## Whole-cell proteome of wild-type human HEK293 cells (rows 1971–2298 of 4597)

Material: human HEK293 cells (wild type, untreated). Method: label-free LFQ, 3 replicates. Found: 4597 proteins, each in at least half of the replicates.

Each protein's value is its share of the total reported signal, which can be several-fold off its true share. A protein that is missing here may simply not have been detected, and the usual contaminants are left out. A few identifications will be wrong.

Gene,Protein id,Description,Amount (ppm),Detected in
SREK1,Q8WXA9,Splicing regulatory glutamine/lysine-rich protein 1,46,3/3
RHEB,Q15382,GTP-binding protein Rheb,46,3/3
SHTN1,A0MZ66,Shootin-1,46,3/3
MRPL28,Q13084,Large ribosomal subunit protein bL28m,46,3/3
CALD1,Q05682,Caldesmon,46,3/3
PPT1,P50897,Palmitoyl-protein thioesterase 1,46,3/3
UQCRQ,O14949,Cytochrome b-c1 complex subunit 8,46,3/3
EXOSC5,Q9NQT4,Exosome complex component RRP46,46,3/3
CFAP20,Q9Y6A4,Cilia- and flagella-associated protein 20,46,3/3
NCOA5,Q9HCD5,Nuclear receptor coactivator 5,46,3/3
OXSR1,O95747,Serine/threonine-protein kinase OSR1,46,3/3
ILVBL,A1L0T0,2-hydroxyacyl-CoA lyase 2,46,3/3
NDUFAF2,Q8N183,NADH dehydrogenase [ubiquinone] 1 alpha subcomplex assembly factor 2,46,3/3
RTF1,Q92541,RNA polymerase-associated protein RTF1 homolog,46,3/3
VPS45,Q9NRW7,Vacuolar protein sorting-associated protein 45,45,3/3
TCAF1,Q9Y4C2,TRPM8 channel-associated factor 1,45,3/3
OSBPL9,Q96SU4,Oxysterol-binding protein-related protein 9,45,3/3
POLD2,P49005,DNA polymerase delta subunit 2,45,3/3
NUCB1,Q02818,Nucleobindin-1,45,3/3
PGP,A6NDG6,Glycerol-3-phosphate phosphatase,45,3/3
FANCD2,Q9BXW9,Fanconi anemia group D2 protein,45,3/3
WRNIP1,Q96S55,ATPase WRNIP1,45,3/3
GLG1,Q92896,Golgi apparatus protein 1,45,3/3
MTX2,O75431,Metaxin-2,45,3/3
UTP25,Q68CQ4,U3 small nucleolar RNA-associated protein 25 homolog,45,3/3
POLA2,Q14181,DNA polymerase alpha subunit B,45,3/3
CHAF1B,Q13112,Chromatin assembly factor 1 subunit B,45,3/3
ECI1,P42126,"Enoyl-CoA delta isomerase 1, mitochondrial",45,3/3
BCKDHA,P12694,"2-oxoisovalerate dehydrogenase subunit alpha, mitochondrial",45,3/3
GTF3C4,Q9UKN8,General transcription factor 3C polypeptide 4,45,3/3
CSTF3,Q12996,Cleavage stimulation factor subunit 3,45,3/3
PPWD1,Q96BP3,Peptidylprolyl isomerase domain and WD repeat-containing protein 1,45,3/3
THOC6,Q86W42,THO complex subunit 6,45,3/3
MRPL45,Q9BRJ2,Large ribosomal subunit protein mL45,45,3/3
KIF4A,O95239,Chromosome-associated kinesin KIF4A,45,3/3
ARHGAP1,Q07960,Rho GTPase-activating protein 1,45,3/3
LTN1,O94822,E3 ubiquitin-protein ligase listerin,45,3/3
GIT1,Q9Y2X7,ARF GTPase-activating protein GIT1,45,3/3
LAMB1,P07942,Laminin subunit beta-1,45,3/3
MTPAP,Q9NVV4,"Poly(A) RNA polymerase, mitochondrial",44,3/3
TRMT6,Q9UJA5,tRNA (adenine(58)-N(1))-methyltransferase non-catalytic subunit TRM6,44,3/3
RPL39P5/RPL39,Q59GN2,Putative ribosomal protein eL39-like 5,44,3/3
ZW10,O43264,Centromere/kinetochore protein zw10 homolog,44,3/3
VTA1,Q9NP79,Vacuolar protein sorting-associated protein VTA1 homolog,44,3/3
IPO8,O15397,Importin-8,44,3/3
TRMT2A,Q8IZ69,tRNA (uracil-5-)-methyltransferase homolog A,44,3/3
NUP54,Q7Z3B4,Nucleoporin p54,44,3/3
LUC7L,Q9NQ29,Putative RNA-binding protein Luc7-like 1,44,3/3
CLPP,Q16740,"ATP-dependent Clp protease proteolytic subunit, mitochondrial",44,3/3
GALNT2,Q10471,Polypeptide N-acetylgalactosaminyltransferase 2,44,3/3
NCDN,Q9UBB6,Neurochondrin,44,3/3
PCYOX1,Q9UHG3,Prenylcysteine oxidase 1,44,3/3
UBXN7,O94888,UBX domain-containing protein 7,44,3/3
CAMK1,Q14012,Calcium/calmodulin-dependent protein kinase type 1,44,3/3
ERI3,O43414,ERI1 exoribonuclease 3,44,3/3
SLC27A2,O14975,Long-chain fatty acid transport protein 2,44,3/3
ACOT9,Q9Y305,"Acyl-coenzyme A thioesterase 9, mitochondrial",44,3/3
CDC16,Q13042,Cell division cycle protein 16 homolog,44,3/3
STRN,O43815,Striatin,44,3/3
TXN2,Q99757,"Thioredoxin, mitochondrial",44,3/3
PSME4,Q14997,Proteasome activator complex subunit 4,44,3/3
CRNKL1,Q9BZJ0,Crooked neck-like protein 1,44,3/3
OSBPL8,Q9BZF1,Oxysterol-binding protein-related protein 8,43,3/3
HINT2,Q9BX68,Adenosine 5'-monophosphoramidase HINT2,43,3/3
GOLPH3,Q9H4A6,Golgi phosphoprotein 3,43,3/3
ARRB2,P32121,Beta-arrestin-2,43,3/3
RTN3,O95197,Reticulon-3,43,3/3
MRPL13,Q9BYD1,Large ribosomal subunit protein uL13m,43,3/3
FERMT2,Q96AC1,Fermitin family homolog 2,43,3/3
MAP1LC3B2/MAP1LC3B,A6NCE7,Microtubule-associated protein 1 light chain 3 beta 2,43,3/3
CADM1,Q9BY67,Cell adhesion molecule 1,43,3/3
CAMK2D,Q13557,Calcium/calmodulin-dependent protein kinase type II subunit delta,43,3/3
PRRC1,Q96M27,Protein PRRC1,43,3/3
GINS4,Q9BRT9,DNA replication complex GINS protein SLD5,43,3/3
PRKCA,P17252,Protein kinase C alpha type,43,3/3
BAZ1A,Q9NRL2,Bromodomain adjacent to zinc finger domain protein 1A,43,3/3
REXO4,Q9GZR2,RNA exonuclease 4,43,3/3
DPM1,O60762,Dolichol-phosphate mannosyltransferase subunit 1,43,3/3
HIBCH,Q6NVY1,"3-hydroxyisobutyryl-CoA hydrolase, mitochondrial",43,3/3
ARHGEF1,Q92888,Rho guanine nucleotide exchange factor 1,43,3/3
MGST3,O14880,"Glutathione S-transferase 3, mitochondrial",43,3/3
MRPL24,Q96A35,Large ribosomal subunit protein uL24m,43,3/3
TIMM8B,Q9Y5J9,Mitochondrial import inner membrane translocase subunit Tim8 B,43,3/3
EPS15,P42566,Epidermal growth factor receptor substrate 15,43,3/3
CEP170,Q5SW79,Centrosomal protein of 170 kDa,42,3/3
METTL13,Q8N6R0,eEF1A lysine and N-terminal methyltransferase,42,3/3
MYH14,Q7Z406,Myosin-14,42,3/3
MON2,Q7Z3U7,Protein MON2 homolog,42,3/3
BRAT1,Q6PJG6,Integrator complex assembly factor BRAT1,42,3/3
CKS1B,P61024,Cyclin-dependent kinases regulatory subunit 1,42,3/3
PARN,O95453,Poly(A)-specific ribonuclease PARN,42,3/3
HEXA,P06865,Beta-hexosaminidase subunit alpha,42,3/3
CNOT3,O75175,CCR4-NOT transcription complex subunit 3,42,3/3
TOMM5,Q8N4H5,Mitochondrial import receptor subunit TOM5 homolog,42,3/3
EMC2,Q15006,ER membrane protein complex subunit 2,42,3/3
MRPS5,P82675,Small ribosomal subunit protein uS5m,42,3/3
FKBP8,Q14318,Peptidyl-prolyl cis-trans isomerase FKBP8,42,3/3
DPH5,Q9H2P9,Diphthine methyl ester synthase,42,3/3
ACOT13,Q9NPJ3,Acyl-coenzyme A thioesterase 13,42,3/3
LAMTOR1,Q6IAA8,Ragulator complex protein LAMTOR1,42,3/3
MRPS30,Q9NP92,Large ribosomal subunit protein mL65,42,3/3
FAM136A,Q96C01,Protein FAM136A,42,3/3
AAR2,Q9Y312,Protein AAR2 homolog,42,3/3
QTRT2,Q9H974,Queuine tRNA-ribosyltransferase accessory subunit 2,42,3/3
POGLUT3,Q7Z4H8,Protein O-glucosyltransferase 3,42,3/3
DUSP3,P51452,Dual specificity protein phosphatase 3,42,3/3
SNX1,Q13596,Sorting nexin-1,41,3/3
RNF2,Q99496,E3 ubiquitin-protein ligase RING2,41,3/3
FIP1L1,Q6UN15,Pre-mRNA 3'-end-processing factor FIP1,41,3/3
MAPK14,Q16539,Mitogen-activated protein kinase 14,41,3/3
CORO1B,Q9BR76,Coronin-1B,41,3/3
PPP2R1B,P30154,Serine/threonine-protein phosphatase 2A 65 kDa regulatory subunit A beta isoform,41,3/3
TRUB1,Q8WWH5,Pseudouridylate synthase TRUB1,41,3/3
IRGQ,Q8WZA9,Immunity-related GTPase family Q protein,41,3/3
GTF3C1,Q12789,General transcription factor 3C polypeptide 1,41,3/3
MRPL41,Q8IXM3,Large ribosomal subunit protein mL41,41,3/3
ALCAM,Q13740,CD166 antigen,41,3/3
ALDOC,P09972,Fructose-bisphosphate aldolase C,41,3/3
UBL4A,P11441,Ubiquitin-like protein 4A,41,3/3
CPSF7,Q8N684,Cleavage and polyadenylation specificity factor subunit 7,41,3/3
PDXDC1,Q6P996,Pyridoxal-dependent decarboxylase domain-containing protein 1,41,3/3
WDR91,A4D1P6,WD repeat-containing protein 91,41,3/3
RABEP1,Q15276,Rab GTPase-binding effector protein 1,41,3/3
COA6,Q5JTJ3,Cytochrome c oxidase assembly factor 6 homolog,41,3/3
COA7,Q96BR5,Cytochrome c oxidase assembly factor 7,41,3/3
SARM1,Q6SZW1,NAD(+) hydrolase SARM1,41,3/3
LRWD1,Q9UFC0,Leucine-rich repeat and WD repeat-containing protein 1,41,3/3
DUS3L,Q96G46,tRNA-dihydrouridine(47) synthase [NAD(P)(+)]-like,41,3/3
MBD3,O95983,Methyl-CpG-binding domain protein 3,41,3/3
FDXR,P22570,"NADPH:adrenodoxin oxidoreductase, mitochondrial",41,3/3
DPP9,Q86TI2,Dipeptidyl peptidase 9,40,3/3
FADS2,O95864,Acyl-CoA 6-desaturase,40,3/3
SMARCE1,Q969G3,SWI/SNF-related matrix-associated actin-dependent regulator of chromatin subfamily E member 1,40,3/3
TRIM33,Q9UPN9,E3 ubiquitin-protein ligase TRIM33,40,3/3
SHKBP1,Q8TBC3,SH3KBP1-binding protein 1,40,3/3
ANAPC1,Q9H1A4,Anaphase-promoting complex subunit 1,40,3/3
DBNL,Q9UJU6,Drebrin-like protein,40,3/3
PRKAG1,P54619,5'-AMP-activated protein kinase subunit gamma-1,40,3/3
CNOT2,Q9NZN8,CCR4-NOT transcription complex subunit 2,40,3/3
MIX23,Q4VC31,Protein MIX23,40,3/3
NELFCD,Q8IXH7,Negative elongation factor C/D,40,3/3
TOR1AIP1,Q5JTV8,Torsin-1A-interacting protein 1,40,3/3
MRPL1,Q9BYD6,Large ribosomal subunit protein uL1m,40,3/3
MMTAG2,Q9BU76,Multiple myeloma tumor-associated protein 2,40,3/3
PRIM2,P49643,DNA primase large subunit,40,3/3
MRPL16,Q9NX20,Large ribosomal subunit protein uL16m,40,3/3
PCNT,O95613,Pericentrin,40,3/3
FAM98A,Q8NCA5,Protein FAM98A,40,3/3
FAR1,Q8WVX9,Fatty acyl-CoA reductase 1,40,3/3
QTRT1,Q9BXR0,Queuine tRNA-ribosyltransferase catalytic subunit 1,40,3/3
PREPL,Q4J6C6,Prolyl endopeptidase-like,40,3/3
YTHDF3,Q7Z739,YTH domain-containing family protein 3,40,3/3
ADRM1,Q16186,Proteasomal ubiquitin receptor ADRM1,40,3/3
MRPL47,Q9HD33,Large ribosomal subunit protein uL29m,40,3/3
PIP4K2C,Q8TBX8,Phosphatidylinositol 5-phosphate 4-kinase type-2 gamma,40,3/3
ARFIP1,P53367,Arfaptin-1,40,3/3
RNMT,O43148,mRNA cap guanine-N(7) methyltransferase,40,3/3
NELFE,P18615,Negative elongation factor E,40,3/3
ADD3,Q9UEY8,Gamma-adducin,40,3/3
KDM3B,Q7LBC6,Lysine-specific demethylase 3B,39,3/3
MTX1,Q13505,Metaxin-1,39,3/3
DBT,P11182,"Lipoamide acyltransferase component of branched-chain alpha-keto acid dehydrogenase complex, mitochondrial",39,3/3
GINS3,Q9BRX5,DNA replication complex GINS protein PSF3,39,3/3
PPP1R10,Q96QC0,Serine/threonine-protein phosphatase 1 regulatory subunit 10,39,3/3
STRBP,Q96SI9,Spermatid perinuclear RNA-binding protein,39,3/3
HIP1R,O75146,Huntingtin-interacting protein 1-related protein,39,3/3
SERPINB1,P30740,Leukocyte elastase inhibitor,39,3/3
TMED5,Q9Y3A6,Transmembrane emp24 domain-containing protein 5,39,3/3
TIGAR,Q9NQ88,"Fructose-2,6-bisphosphatase TIGAR",39,3/3
AKT2,P31751,RAC-beta serine/threonine-protein kinase,39,3/3
TST,Q16762,Thiosulfate sulfurtransferase,39,3/3
PDXP,Q96GD0,Chronophin,39,3/3
SSU72,Q9NP77,RNA polymerase II subunit A C-terminal domain phosphatase SSU72,39,3/3
TFCP2,Q12800,Alpha-globin transcription factor CP2,39,3/3
SCARB1,Q8WTV0,Scavenger receptor class B member 1,39,3/3
SMARCB1,Q12824,SWI/SNF-related matrix-associated actin-dependent regulator of chromatin subfamily B member 1,39,3/3
CHCHD2/CHCHD2P9,Q9Y6H1,Coiled-coil-helix-coiled-coil-helix domain-containing protein 2,39,3/3
IFIT5,Q13325,Interferon-induced protein with tetratricopeptide repeats 5,39,3/3
PPP4C,P60510,Serine/threonine-protein phosphatase 4 catalytic subunit,39,3/3
UTP6,Q9NYH9,U3 small nucleolar RNA-associated protein 6 homolog,39,3/3
RPF1,Q9H9Y2,Ribosome production factor 1,39,3/3
RAP1GDS1,P52306,Rap1 GTPase-GDP dissociation stimulator 1,39,3/3
MESD,Q14696,LRP chaperone MESD,39,3/3
CDC40,O60508,Pre-mRNA-processing factor 17,38,3/3
PRPF38B,Q5VTL8,Pre-mRNA-splicing factor 38B,38,3/3
PBDC1,Q9BVG4,Protein PBDC1,38,3/3
XAB2,Q9HCS7,Pre-mRNA-splicing factor SYF1,38,3/3
HSDL2,Q6YN16,Hydroxysteroid dehydrogenase-like protein 2,38,3/3
NDUFS8,O00217,"NADH dehydrogenase [ubiquinone] iron-sulfur protein 8, mitochondrial",38,3/3
LAMC1,P11047,Laminin subunit gamma-1,38,3/3
UNG,P13051,Uracil-DNA glycosylase,38,3/3
PLCG1,P19174,"1-phosphatidylinositol 4,5-bisphosphate phosphodiesterase gamma-1",38,3/3
PAK1IP1,Q9NWT1,p21-activated protein kinase-interacting protein 1,38,3/3
S100A13,Q99584,Protein S100-A13,38,3/3
PPP4R2,Q9NY27,Serine/threonine-protein phosphatase 4 regulatory subunit 2,38,3/3
SQSTM1,Q13501,Sequestosome-1,38,3/3
TXNDC9,O14530,Thioredoxin domain-containing protein 9,38,3/3
POLR2L,P62875,"DNA-directed RNA polymerases I, II, and III subunit RPABC5",38,3/3
CAB39,Q9Y376,Calcium-binding protein 39,38,3/3
CISD1,Q9NZ45,CDGSH iron-sulfur domain-containing protein 1,38,3/3
DHX38,Q92620,Pre-mRNA-splicing factor ATP-dependent RNA helicase PRP16,38,3/3
MAZ,P56270,Myc-associated zinc finger protein,38,3/3
MSI1,O43347,RNA-binding protein Musashi homolog 1,38,3/3
SCLY,Q96I15,Selenocysteine lyase,38,3/3
MYL1/MYL3,P05976,"Myosin light chain 1/3, skeletal muscle isoform",38,2/3
CDC23,Q9UJX2,Cell division cycle protein 23 homolog,38,3/3
TBC1D4,O60343,TBC1 domain family member 4,38,3/3
MRPL10,Q7Z7H8,Large ribosomal subunit protein uL10m,38,3/3
ATP6V1F,Q16864,V-type proton ATPase subunit F,37,3/3
NDUFA6,P56556,NADH dehydrogenase [ubiquinone] 1 alpha subcomplex subunit 6,37,3/3
RIOX1,Q9H6W3,Ribosomal oxygenase 1,37,3/3
GLDC,P23378,"Glycine dehydrogenase (decarboxylating), mitochondrial",37,3/3
BIRC6,Q9NR09,Dual E2 ubiquitin-conjugating enzyme/E3 ubiquitin-protein ligase BIRC6,37,3/3
COPS7A,Q9UBW8,COP9 signalosome complex subunit 7a,37,3/3
LARP4,Q71RC2,La-related protein 4,37,3/3
MRPS6,P82932,Small ribosomal subunit protein bS6m,37,3/3
AP3S1,Q92572,AP-3 complex subunit sigma-1,37,3/3
UFM1,P61960,Ubiquitin-fold modifier 1,37,3/3
CMTR1,Q8N1G2,Cap-specific mRNA (nucleoside-2'-O-)-methyltransferase 1,37,3/3
CLTB,P09497,Clathrin light chain B,37,3/3
MCAT,Q8IVS2,"Malonyl-CoA-acyl carrier protein transacylase, mitochondrial",37,3/3
CISD2,Q8N5K1,CDGSH iron-sulfur domain-containing protein 2,37,3/3
VPS33A,Q96AX1,Vacuolar protein sorting-associated protein 33A,37,3/3
RALA,P11233,Ras-related protein Ral-A,37,3/3
PBRM1,Q86U86,Protein polybromo-1,37,3/3
NYNRIN,Q9P2P1,Protein NYNRIN,37,3/3
DNAJC11,Q9NVH1,DnaJ homolog subfamily C member 11,37,3/3
CNOT9,Q92600,CCR4-NOT transcription complex subunit 9,37,3/3
POLR2G,P62487,DNA-directed RNA polymerase II subunit RPB7,37,3/3
BRD4,O60885,Bromodomain-containing protein 4,36,3/3
CHAMP1,Q96JM3,Chromosome alignment-maintaining phosphoprotein 1,36,3/3
CTSC,P53634,Dipeptidyl peptidase 1,36,3/3
MORC2,Q9Y6X9,ATPase MORC2,36,3/3
ABCB10,Q9NRK6,"ATP-binding cassette sub-family B member 10, mitochondrial",36,3/3
POLR1D,P0DPB6,DNA-directed RNA polymerases I and III subunit RPAC2,36,3/3
URB1,O60287,Nucleolar pre-ribosomal-associated protein 1,36,3/3
SUPT4H1,P63272,Transcription elongation factor SPT4,36,3/3
POGZ,Q7Z3K3,Pogo transposable element with ZNF domain,36,3/3
WDR46,O15213,WD repeat-containing protein 46,36,3/3
ATP6V1D,Q9Y5K8,V-type proton ATPase subunit D,36,3/3
HAGH,Q16775,"Hydroxyacylglutathione hydrolase, mitochondrial",36,3/3
BUD31,P41223,Protein BUD31 homolog,36,3/3
PPP1R14B,Q96C90,Protein phosphatase 1 regulatory subunit 14B,36,3/3
GMDS,O60547,"GDP-mannose 4,6 dehydratase",36,3/3
CIAO2B,Q9Y3D0,Cytosolic iron-sulfur assembly component 2B,36,3/3
TMTC3,Q6ZXV5,Protein O-mannosyl-transferase TMTC3,36,3/3
BID,P55957,BH3-interacting domain death agonist,36,3/3
GOPC,Q9HD26,Golgi-associated PDZ and coiled-coil motif-containing protein,36,3/3
DOCK7,Q96N67,Dedicator of cytokinesis protein 7,36,3/3
DENR,O43583,Density-regulated protein,36,3/3
IKBIP,Q70UQ0,Inhibitor of nuclear factor kappa-B kinase-interacting protein,36,3/3
CD81,P60033,CD81 antigen,36,3/3
ISOC2,Q96AB3,Isochorismatase domain-containing protein 2,36,3/3
CYRIB,Q9NUQ9,CYFIP-related Rac1 interactor B,36,3/3
HEATR3,Q7Z4Q2,HEAT repeat-containing protein 3,36,3/3
PLPBP,O94903,Pyridoxal phosphate homeostasis protein,36,3/3
ACAD9,Q9H845,"Complex I assembly factor ACAD9, mitochondrial",35,3/3
PI4KA,P42356,Phosphatidylinositol 4-kinase alpha,35,3/3
MRPL49,Q13405,Large ribosomal subunit protein mL49,35,3/3
PTBP2,Q9UKA9,Polypyrimidine tract-binding protein 2,35,3/3
NADK2,Q4G0N4,"NAD kinase 2, mitochondrial",35,3/3
PACSIN3,Q9UKS6,Protein kinase C and casein kinase substrate in neurons protein 3,35,3/3
GID8,Q9NWU2,Glucose-induced degradation protein 8 homolog,35,3/3
DCTN3,O75935,Dynactin subunit 3,35,3/3
CHTOP,Q9Y3Y2,Chromatin target of PRMT1 protein,35,3/3
DDX10,Q13206,Probable ATP-dependent RNA helicase DDX10,35,3/3
PIGT,Q969N2,GPI-anchor transamidase component PIGT,35,3/3
PRKAB1,Q9Y478,5'-AMP-activated protein kinase subunit beta-1,35,3/3
PNMA2,Q9UL42,Paraneoplastic antigen Ma2,35,3/3
NDUFB9,Q9Y6M9,NADH dehydrogenase [ubiquinone] 1 beta subcomplex subunit 9,35,3/3
SEC11A,P67812,Signal peptidase complex catalytic subunit SEC11A,35,3/3
WDR70,Q9NW82,WD repeat-containing protein 70,35,3/3
THUMPD3,Q9BV44,tRNA (guanine(6)-N(2))-methyltransferase THUMP3,35,3/3
PPP6R1,Q9UPN7,Serine/threonine-protein phosphatase 6 regulatory subunit 1,35,3/3
ANXA1,P04083,Annexin A1,35,3/3
POLR2J/POLR2J3/POLR2J2,P52435,DNA-directed RNA polymerase II subunit RPB11-a,35,3/3
GIGYF2,Q6Y7W6,GRB10-interacting GYF protein 2,35,3/3
RPS27L,Q71UM5,Ribosomal protein eS27-like,35,3/3
IGBP1,P78318,Immunoglobulin-binding protein 1,35,3/3
DNAJC3,Q13217,DnaJ homolog subfamily C member 3,35,3/3
TRIM24,O15164,Transcription intermediary factor 1-alpha,35,3/3
SCIN,Q9Y6U3,Scinderin,35,3/3
HNRNPLL,Q8WVV9,Heterogeneous nuclear ribonucleoprotein L-like,35,3/3
SETD3,Q86TU7,Actin-histidine N-methyltransferase,35,3/3
RIOK1,Q9BRS2,Serine/threonine-protein kinase RIO1,35,3/3
CMAS,Q8NFW8,N-acylneuraminate cytidylyltransferase,35,3/3
GTF2B,Q00403,Transcription initiation factor IIB,35,3/3
GGH,Q92820,Gamma-glutamyl hydrolase,35,3/3
POLR2I,P36954,DNA-directed RNA polymerase II subunit RPB9,35,3/3
CFAP298,P57076,Cilia- and flagella-associated protein 298,35,3/3
CSNK1E,P49674,Casein kinase I isoform epsilon,35,3/3
NPTN,Q9Y639,Neuroplastin,35,3/3
UBE2A,P49459,Ubiquitin-conjugating enzyme E2 A,35,3/3
EXOSC1,Q9Y3B2,Exosome complex component CSL4,34,3/3
PGRMC2,O15173,Membrane-associated progesterone receptor component 2,34,3/3
ABCF3,Q9NUQ8,ATP-binding cassette sub-family F member 3,34,3/3
MPC2,O95563,Mitochondrial pyruvate carrier 2,34,3/3
SNX12,Q9UMY4,Sorting nexin-12,34,3/3
CFDP1,Q9UEE9,Craniofacial development protein 1,34,3/3
MFAP1,P55081,Microfibrillar-associated protein 1,34,3/3
TK1,P04183,"Thymidine kinase, cytosolic",34,3/3
ZC3H14,Q6PJT7,Zinc finger CCCH domain-containing protein 14,34,3/3
POLRMT,O00411,"DNA-directed RNA polymerase, mitochondrial",34,3/3
GNPNAT1,Q96EK6,Glucosamine 6-phosphate N-acetyltransferase,34,3/3
NUBP2,Q9Y5Y2,Cytosolic Fe-S cluster assembly factor NUBP2,34,3/3
TRMT61A,Q96FX7,tRNA (adenine(58)-N(1))-methyltransferase catalytic subunit TRMT61A,34,3/3
RMDN3,Q96TC7,Regulator of microtubule dynamics protein 3,34,3/3
ATP6V1C1,P21283,V-type proton ATPase subunit C 1,34,3/3
GUK1,Q16774,Guanylate kinase,34,3/3
SLC7A5,Q01650,Large neutral amino acids transporter small subunit 1,34,3/3
ESYT2,A0FGR8,Extended synaptotagmin-2,34,3/3
STX12,Q86Y82,Syntaxin-12,34,3/3
TMSB4X,P62328,Thymosin beta-4,34,3/3
SLC2A1,P11166,"Solute carrier family 2, facilitated glucose transporter member 1",34,3/3
ADNP,Q9H2P0,Activity-dependent neuroprotector homeobox protein,34,3/3
NIT2,Q9NQR4,Omega-amidase NIT2,34,3/3
NIBAN2,Q96TA1,Protein Niban 2,34,3/3
TIMM9,Q9Y5J7,Mitochondrial import inner membrane translocase subunit Tim9,34,3/3
THOC1,Q96FV9,THO complex subunit 1,34,3/3
GK2,Q14410,Glycerol kinase 2,34,3/3
SUPV3L1,Q8IYB8,"ATP-dependent RNA helicase SUPV3L1, mitochondrial",34,3/3
GAA,P10253,Lysosomal alpha-glucosidase,34,3/3
SAR1B,Q9Y6B6,Small COPII coat GTPase SAR1B,34,3/3
CERS2,Q96G23,Ceramide synthase 2,34,3/3
RAB10,P61026,Ras-related protein Rab-10,34,3/3
WAPL,Q7Z5K2,Wings apart-like protein homolog,34,3/3
IMPA1,P29218,Inositol monophosphatase 1,34,3/3
SAFB2,Q14151,Scaffold attachment factor B2,34,3/3